Title: Rattus norvegicus Pars2 Probable proline--tRNA ligase, mitochondrial

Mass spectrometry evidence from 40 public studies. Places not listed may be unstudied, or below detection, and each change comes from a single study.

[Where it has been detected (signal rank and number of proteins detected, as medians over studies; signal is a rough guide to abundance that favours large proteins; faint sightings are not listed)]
* kidney tubules; rank 1800 of 5900 (1 study)
* heart left ventricle; rank 1500 of 3600 (2 studies, 1000 to 2000)
* primary hepatocytes; rank 1200 of 2200 (1 study)
* spinal cord; rank 2300 of 6200 (3 studies, 400 to 2300)
* left ventricle; rank 2200 of 5400 (1 study)
* liver; rank 1900 of 3600 (6 studies, 780 to 3000)
* right ventricle; rank 2400 of 5300 (1 study)
* lateral septum; rank 2000 of 3800 (1 study)
* frontal cortex; rank 2700 of 6700 (1 study)
* INS-1 832/13 cells; rank 1900 of 3200 (1 study)
* glomerulus; rank 2700 of 6200 (1 study)
* left atrium; rank 2600 of 5600 (1 study)
* heart; rank 2400 of 4600 (5 studies, 2000 to 2700)
* nucleus accumbens; rank 2700 of 5900 (2 studies, 2500 to 3000)
* cardiomyocytes; rank 2600 of 5500 (1 study)
* kidney; rank 2900 of 6200 (4 studies, 1800 to 3500)
* right atrium; rank 2900 of 5700 (1 study)
* cerebellar white matter; rank 2700 of 4900 (1 study)
* atrial cardiomyocytes; rank 2600 of 4400 (1 study)
* heart primordium; rank 3300 of 7200 (1 study)
* hippocampus; rank 3000 of 5600 (5 studies, 2500 to 3500)
* Sertoli cells; rank 2700 of 4400 (1 study)
* cerebellum molecular layer; rank 3000 of 5100 (1 study)
* R28 cells; rank 2700 of 4200 (1 study)
* primitive heart tube; rank 3600 of 7100 (1 study)
* medial prefrontal cortex; rank 3100 of 4500 (1 study)
* neurointermediate lobe of pituitary; rank 4400 of 7400 (2 studies, 4400 to 4500)
* INS-1E cells; rank 5400 of 10000 (1 study)
* bone marrow mesenchymal stromal cells; rank 4600 of 7300 (1 study)

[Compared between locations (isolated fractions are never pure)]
* cytoplasm vs total lysate [Rattus norvegicus INS-1E cells]: 10x lower (n=3)
* membrane fraction vs total lysate [Rattus norvegicus INS-1E cells]: 1.6x higher (n=3)
* tubules vs glomeruli, after ex vivo perifusion [Rattus norvegicus]: 2.2x higher (n=3)
* right atrium vs right ventricle [heart tissue of rats]: 1.6x lower (n=3)